# Ifitm2 Interferon-induced transmembrane protein 2 in Mus musculus

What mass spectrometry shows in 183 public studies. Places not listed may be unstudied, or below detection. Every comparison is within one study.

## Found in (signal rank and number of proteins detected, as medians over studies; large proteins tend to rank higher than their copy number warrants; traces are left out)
• hematopoietic progenitor cells: #250 of 6600 (1 study)
• Hoxb8-derived neutrophils: #330 of 3900 (1 study)
• Hoxb8 progenitor cells: #510 of 4800 (1 study)
• mast cells: #700 of 6600 (1 study)
• peritoneal macrophages: #760 of 6800 (1 study)
• lung neutrophils: #680 of 4200 (1 study)
• pancreatic cancer cells: #970 of 7100 (1 study)
• cytotoxic T cells: #1200 of 6600 (5 studies, 710 to 2400)
• fetal liver HSPCs: #890 of 3800 (1 study)
• C2C12 cells: #1300 of 7200 (1 study)
• bone marrow-derived macrophages: #1300 of 6300 (3 studies, 210 to 3000)
• hepatoma cells: #1500 of 8600 (1 study)
• cardiac outflow tract: #1300 of 6200 (1 study)
• tenocytes: #1300 of 6200 (1 study)
• thoracic aorta: #1500 of 7900 (1 study)
• bEnd.3 cells: #1200 of 5300 (2 studies, 1100 to 1400)
• liver-recruited macrophages: #1200 of 4600 (1 study)
• podocytes: #1100 of 3500 (1 study)
• pulmonary artery smooth muscle cells: #920 of 2200 (1 study)
• gonadal white adipocytes: #1700 of 7600 (1 study)
• pluripotent stem cells: #1700 of 7000 (1 study)
• bone marrow neutrophils: #1400 of 4100 (2 studies, 1300 to 1400)
• pancreatic cancer organoids: #1500 of 5100 (1 study)
• 3T3-L1 adipocytes: #1200 of 3000 (1 study)
• embryonic stem cells: #1600 of 5100 (18 studies, middle half 1200 to 2600)
• spinal cord stem cell cultures: #2000 of 7700 (1 study)
• monocytic MDSCs: #1000 of 1900 (1 study)
• T cells: #2100 of 7400 (1 study)
• superior mesenteric artery: #1200 of 2400 (1 study)
• anterior presomitic mesoderm: #2200 of 7500 (1 study)
• embryonic fibroblasts: #2000 of 6400 (15 studies, middle half 1700 to 2500)
• posterior presomitic mesoderm: #2200 of 7400 (1 study)
• splenic red pulp macrophages: #2100 of 6400 (1 study)
• Ba/F3 cells: #1900 of 4900 (3 studies, 1300 to 2800)
• aorta: #1700 of 4200 (2 studies, 1300 to 2200)
• synovial fluid: #1200 of 2000 (1 study)
• Hepa 1-6 cells: #2100 of 6100 (2 studies, 380 to 3900)
• somites: #2400 of 7500 (1 study)
• NIH-3T3 cells: #2100 of 5700 (5 studies, 1200 to 3500)
• liver: #2100 of 5700 (20 studies, middle half 1500 to 3100)
• blood basophils: #1700 of 3700 (1 study)
• intestinal organoids: #1900 of 4400 (2 studies, 1500 to 2300)
• mesangial cells: #1700 of 3500 (1 study)
• pancreatic epithelial cells: #2200 of 5400 (1 study)
• right ventricle: #2100 of 4900 (1 study)
• BV-2 cells: #2600 of 7100 (2 studies, 1700 to 3400)
• intestine: #2700 of 7800 (2 studies, 2300 to 3200)
• lung: #2600 of 7300 (8 studies, middle half 2100 to 2900)
• calvarial osteoblasts: #2200 of 4800 (1 study)
• hepatocytes: #2500 of 6600 (3 studies, 870 to 4900)
• glomerular endothelial cells: #2000 of 4000 (1 study)
• leukemia stem cells: #2400 of 6100 (2 studies, 2100 to 2800)
• T-cell blasts: #2000 of 4100 (1 study)
• nucleus pulposus: #2100 of 4300 (1 study)
• CLU177 cells: #2100 of 4100 (1 study)
• colon: #3100 of 8800 (3 studies, 2100 to 5500)
• IMG microglial cells: #2900 of 7700 (2 studies, 2400 to 3500)
• spleen: #3000 of 8200 (4 studies, 1400 to 3600)
• blood myeloid cells: #2600 of 6000 (1 study)
• liver sinusoidal endothelial cells: #2700 of 6500 (1 study)
• left ventricle: #2400 of 4800 (1 study)
• CD8+ T cells: #3000 of 7400 (4 studies, 1500 to 5500)
• kidney tubules: #2900 of 6600 (1 study)
• sciatic nerve: #3000 of 6700 (2 studies, 2300 to 3700)
• neural stem cells: #2900 of 6200 (2 studies, 2100 to 3700)
• heart left ventricle: #2600 of 5000 (1 study)
• kidney glomerulus: #3500 of 8800 (1 study)
• ML-1 cells: #3200 of 7000 (1 study)
• kidney: #3200 of 6800 (5 studies, 1400 to 4600)
• skeletal muscle: #2900 of 5600 (4 studies, 2200 to 4100)
• embryo: #3000 of 5700 (1 study)
• stomach: #3600 of 8000 (2 studies, 3100 to 4000)
• liver endothelial cells: #2600 of 4100 (1 study)
• Th2 cells: #3400 of 7200 (2 studies, 3000 to 3900)
• spinal cord macrophages: #3800 of 8400 (1 study)
• glomerulus: #2800 of 4200 (1 study)
• MEF cells: #3300 of 5100 (1 study)
• pericytes: #3300 of 5000 (1 study)
• ovary: #4200 of 7900 (1 study)
• jejunum: #4200 of 7600 (2 studies, 2000 to 6400)
• Th17 cells: #3800 of 6000 (1 study)
• heart: #3800 of 5500 (3 studies, 1700 to 4000)
• γδT17 cells: #4000 of 6100 (1 study)
• intestinal epithelial cells: #4600 of 7300 (1 study)
• cultured microglia: #4700 of 7000 (1 study)
• lymph node T cells: #4800 of 7000 (1 study)
• dorsal root ganglion: #5600 of 8800 (2 studies, 4700 to 6400)

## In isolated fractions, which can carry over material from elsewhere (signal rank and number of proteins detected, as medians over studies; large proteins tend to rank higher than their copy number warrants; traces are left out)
• cytotoxic T cells, extracellular vesicles: #44 of 1500 (1 study)
• brain microvessels, microvascular fragments: #430 of 9100 (1 study)
• B16-F1R2 cells, extracellular vesicles: #180 of 1500 (1 study)
• B16-F1 cells, extracellular vesicles: #190 of 1500 (1 study)
• T-cell blasts, exosomes: #290 of 3500 (1 study)
• B16-F10 cells, extracellular vesicles: #230 of 1400 (2 studies, 180 to 280)
• K7M2 cells, extracellular vesicles: #170 of 700 (1 study)
• embryonic stem cells, nucleus: #530 of 6700 (1 study)
• cultured cancer cell lines, extracellular vesicles: #240 of 1400 (1 study)
• induced regulatory T cells, cell surface: #350 of 2400 (1 study)
• E0771 LM2 cells, plasma membrane: #580 of 3300 (1 study)
• brain endothelial cells, extracellular vesicles: #700 of 4900 (1 study)
• T-cell blasts, T-cell immunological synaptosomes: #700 of 3300 (1 study)
• C2C12 cells, cytoplasm: #1400 of 6900 (1 study)
• dermal microvascular endothelial cells, extracellular vesicles: #960 of 3300 (1 study)
• bone marrow, membranes: #2000 of 8500 (1 study)

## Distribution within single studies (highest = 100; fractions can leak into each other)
• podocytes 100, mesangial cells 45, glomerular endothelial cells 40
• BV-2 cells 100, cultured microglia 31
• sciatic nerve 100, paw skin 95, dorsal root ganglion 56, dorsal spinal cord 31
• fractions of neural stem cells: whole 100, nucleus 86, cytosol 48
• fractions of 4T1 cells: small extracellular vesicles 100, motile vesicles 46, blebbisomes 22, 2800 g pellet 16, down to large extracellular vesicles 11

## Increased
• Lactobacillus reuteri lysate vs untreated, day 2 of differentiation, in 3T3-L1 adipocytes differentiated in culture: 2.6-fold (n=4)
• LPS and IL-4 (24 h) vs naive, in CD19+ B cells sorted from lymph nodes of adult C57BL/6 mice: quantified only in LPS + IL-4 (n=3)
• anti-CD40 (40 h) vs naive, in B cells purified from lymph nodes of adult C57BL/6 mice: quantified only in CD40 (n=3)
• anti-IgM (40 h) vs naive, in B cells purified from lymph nodes of adult C57BL/6 mice: quantified only in IgM (n=3)
• anti-IgM + anti-CD40 (40 h) vs naive, in B cells purified from lymph nodes of adult C57BL/6 mice: quantified only in IgM + CD40 (n=3)
• anti-IgM + anti-CD40 + IL-4 (40 h) vs naive, in B cells purified from lymph nodes of adult C57BL/6 mice: quantified only in IgM + CD40 + IL-4 (n=3)
• anti-IgM + IL-4 (40 h) vs naive, in B cells purified from lymph nodes of adult C57BL/6 mice: quantified only in IgM + IL-4 (n=3)
• Compound 27 Elovl1 inhibitor (5 days) vs vehicle, in cytoplasmic fraction of bone marrow cells from INR leukemic mice co-cultured with bone marrow endothelial cells: 2.9-fold (n=3)
• LPS (10 ng/ml, 24 h) vs untreated, in bone marrow-derived macrophages differentiated in vitro with M-CSF from C57BL/6J mice: 2.8-fold (n=4)
• Zbed6 knockout vs wild type, in C2C12 mouse myoblast cells: 2.2-fold
• CD3/CD28 activation for 48 h vs non-stimulated, empty vector, in primary CD4+ T cells from mice transduced with an empty vector: 4.4-fold (n=4)
• CD3/CD28 stimulation for 48 h vs not stimulated, Foxk1 knockout, in CD8+ T cells from wild-type mice: quantified only in KO 48 h (n=4)
• 2iL to serum/LIF for 3 days vs 2iL, in mouse E14Tg2a embryonic stem cells: 2.2-fold (n=3)
• 2iL to serum/LIF for 7 days vs 2iL, in mouse E14Tg2a embryonic stem cells: 1.8-fold (n=3)
• catalytic-mutant LSD1 (A540E/K662A) rescue vs Lsd1 knockout, in mouse CCE embryonic stem cells: 1.3-fold (n=4)
• day 4 neutrophils vs day 0 progenitors, control cells, in neutrophils differentiated from mouse Hoxb8 cells for 4 days vs mouse Hoxb8 cell-derived progenitors, before differentiation: 1.7-fold (n=3)
• LPS (24 h) vs untreated, in wild type cells, in immortalized adult-derived mouse microglial (IMG) cells: 1.5-fold (n=3)
• LPS (24 h) vs untreated, in Kdm5b knockout cells, in immortalized adult-derived mouse microglial (IMG) cells: 2.1-fold (n=3)
• Apc/Smad4 intestinal cancer cachexia vs wild-type littermates, females, in liver of C57BL/6N-background mice: 1.5-fold (n=2)
• Apc/Smad4 intestinal cancer cachexia vs wild-type littermates, males, in liver of C57BL/6N-background mice: 1.5-fold (n=2)
• SEKI melanoma xenograft cachexia vs tumour-free controls, females, in liver of BALB/c nude mice: 1.6-fold (n=2)
• SEKI melanoma xenograft cachexia vs tumour-free controls, males, in liver of BALB/c nude mice: 1.4-fold (n=2)
• C26 tumour-bearing cachexia vs PBS control, both vehicle-treated, in liver of adult male CD2F1 mice: 2.3-fold (n=4)
• Neisseria OMVs (50 µg/mL, 24 h) vs PBS, in mouse macrophages in culture: 2.4-fold (n=3)
• IgE and IL-4 vs untreated, in cultured primary mouse mast cells: 1.8-fold (n=4)
• IgE and IL-33 vs untreated, in cultured primary mouse mast cells: 1.7-fold (n=4)
• IL-4 and IL-33 vs untreated, in cultured primary mouse mast cells: 2-fold (n=4)
• IgE, IL-4 and IL-33 vs untreated, in cultured primary mouse mast cells: 2.1-fold (n=4)
• osmotic stress (sucrose 450 mosm/L, 24 h) vs control medium, both mock transfected, in mouse embryonic fibroblast (MEF) cells: 1.6-fold (n=5)
• monocytic MDSC vs TAM, in purified monocytic myeloid-derived suppressor cells differentiated ex vivo from bone marrow of C57BL/6 mice vs ex vivo differentiated bone marrow-derived myeloid cells of C57BL/6 mice cultured in B16F0-MCSF conditioned medium: 3.4-fold (n=3)
• CpG vs mock, in MutuDC dendritic cell line from mouse: quantified only in CpG (n=3)
• cerulein-induced acute pancreatitis vs sham, in pancreas of mice: 2.1-fold (n=6)
• beta-cell Vps41 knockout vs floxed control, in pancreatic islets of female mice: 2-fold (n=3)
• LPS vs untreated, in ROSA control knockout cells, in RAW264.7-Dox-Cas9 mouse macrophage cells with Cas9 induced by doxycycline: 1.8-fold (n=3)
• Pkp2 conditional knockout vs control, in right ventricle of mice: 1.9-fold (n=5)

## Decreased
• low-quality vs standard-quality feeder layer, medium at 6 h, in conditioned medium of lethally irradiated mouse 3T3-J2 fibroblast feeder cells: 2.6-fold (n=3)
• MYCi361 vs untreated, both activated, in primary B cells from mouse lymph nodes: 1.8-fold (n=3)
• 4 weeks vs 1 week of age, in brain of C57BL/6J mice: 3.2-fold (n=9)
• G2 and M phase vs late G1 phase, in activated OT-1 CD8 T cells expanded in culture from mouse lymph nodes, fixed and sorted by cell cycle phase: 1.6-fold (n=3)
• Usp30 knockout vs wild type, IL-2 maintained, in in vitro activated cytotoxic T lymphocytes from mouse, maintained in IL-2: 1.8-fold (n=4)
• Usp30 knockout vs wild type, both restimulated with anti-CD3 for 4.5 h, in in vitro activated cytotoxic T lymphocytes from mouse, maintained in IL-2: 1.7-fold (n=4)
• Usp30 knockout vs wild type, both restimulated with anti-CD3 for 4.5 h plus cycloheximide, in in vitro activated cytotoxic T lymphocytes from mouse, maintained in IL-2: 2.2-fold (n=4)
• 48 h of epiblast-like cell induction vs untreated, in mouse embryonic stem cells (E14TG2a) differentiated towards epiblast-like cells: 2.2-fold (n=4)
• 72 h of epiblast-like cell induction vs untreated, in mouse embryonic stem cells (E14TG2a) differentiated towards epiblast-like cells: 2.6-fold (n=4)
• serum/LIF steady state vs 2iL ground state, in mouse E14Tg2a embryonic stem cells: quantified only in 2iL ground state (n=3)
• 2iL to serum/LIF for 1 day vs 2iL, in mouse E14Tg2a embryonic stem cells: quantified only in 2iL ground state (n=3)
• epiblast-like cells (48 h differentiation) vs naive embryonic stem cells, both wild type, in epiblast-like cells differentiated for 48 h from mouse J1 embryonic stem cells vs naive mouse J1 embryonic stem cells cultured in 2i/LIF: 1.9-fold (n=3)
• Kdm5b knockout pool vs wild type, in immortalized adult-derived mouse microglial (IMG) cells: 1.6-fold (n=3)
• 4-OHT-induced Cdk8 deletion (Cdk8/19 knockout) vs ethanol vehicle, in small intestinal organoids from VillinCreER T2 Cdk8 flox/flox Cdk19 knockout mice: 1.6-fold (n=3)
• 4 weeks vs 1 week of age, in kidney of C57BL/6J mice: 2.6-fold (n=10)
• hepatocyte-specific Atg7 knockout vs control, in cytoplasmic fraction of livers from 3-month-old C57BL/6 mice: 2-fold
• high-fat diet vs normal chow diet, in liver of mice: 1.7-fold (n=8)
• bleomycin-induced fibrosis at day 28 vs healthy day 0, in lung tissue of mice: 1.6-fold (n=4)
• low arginine vs normal arginine medium, both with DMSO, in mouse MBEC4 brain microvascular endothelial cells: 1.8-fold (n=3)
• low arginine vs normal arginine medium, both with GCN2iB, in mouse MBEC4 brain microvascular endothelial cells: 2.9-fold (n=3)
• 4-hydroxytamoxifen-induced Wnk1 deletion vs ethanol, in Wnk1 fl/- MLL-AF9 mouse leukaemia cells grown in culture: 1.3-fold (n=4)
• cycloheximide vs control, in mouse NIH/3T3 fibroblasts: quantified only in Control (n=4)
• 24 h 2D culture of primary hepatocytes vs whole liver, in primary hepatocytes isolated from liver of adult male C57BL/6NTac mice and 2D-cultured vs liver of adult male C57BL/6NTac mice: 5-fold (n=8)
• Psmb7 knockout vs ROSA control knockout, both stimulated with LPS, in RAW264.7-Dox-Cas9 mouse macrophage cells with Cas9 induced by doxycycline: 1.6-fold (n=3)
• cligosiban vs vehicle gel, both with imiquimod, in back skin of adult mice: 1.8-fold (n=6)
• anti-IL-17RA antibody vs vehicle gel, both with imiquimod, in back skin of adult mice: 1.9-fold (n=6)

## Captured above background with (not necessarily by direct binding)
• ZDHHC20 Y181G vs wild-type ZDHHC20, both with C18-Bz palmitate probe, in probe-labelled protein pull-downs from mouse PDA530 Met pancreatic cancer cells overexpressing ZDHHC20: quantified only in Y181G ZDHHC20 (n=4)
• 3XFLAG-YAP pull-down vs 3XFLAG-Ruby pull-down, in anti-FLAG pull-downs from conditionally immortalized mouse podocytes (hsMPs) expressing 3XFLAG-tagged protein: quantified only in YAP bait (n=5)
• B2 SINE 5' fragment RNA pull-down vs biotin-only pull-down, in sciatic nerve axoplasm of mice, pulled down with biotinylated RNA: 2.9-fold (n=3)
• B2 SINE 3' fragment RNA pull-down vs biotin-only pull-down, in sciatic nerve axoplasm of mice, pulled down with biotinylated RNA: 2.4-fold (n=3)

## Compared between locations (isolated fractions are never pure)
• MoVes vs small EVs, in extracellular vesicles from mouse 4T1 breast cancer cells: 1.9-fold lower (n=3)
• MoVes vs large EVs, in extracellular vesicles from mouse 4T1 breast cancer cells: 3.6-fold higher (n=3)
• cTECs vs mTECs, in Mus musculus: 1.4-fold lower (n=3)
• cranial vs spinal motor neurons, both untreated at 0 h, in Mus musculus: 2.3-fold higher (n=2)
• Lgr5-high cells vs Lgr5-low cells, in Mus musculus: 3.4-fold higher (n=12)
• podocytes vs endothelial cells, in Mus musculus: 2.5-fold higher (n=5)
• TIS vs parental cell lysate, in Mus musculus T-cell blasts: 65-fold higher (n=3)
• exosomes vs parental cell lysate, in Mus musculus T-cell blasts: 14-fold higher (n=3)
• TIS vs parental cell lysate, in Mus musculus T-cell blasts: 4.6-fold higher (n=3)
• exosomes vs parental cell lysate, in Mus musculus T-cell blasts: 31-fold higher (n=3)
• CD8+ vs CD4+ T-cell blast lysate, in Mus musculus T-cell blasts: 7-fold higher (n=3)

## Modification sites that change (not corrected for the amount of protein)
• Y26 phosphotyrosine (Q99J93): Fgfr2 lacking exon 18 vs full-length Fgfr2, in mouse NMuMG mammary epithelial cells stably expressing the indicated construct: 3.6-fold higher (n=3)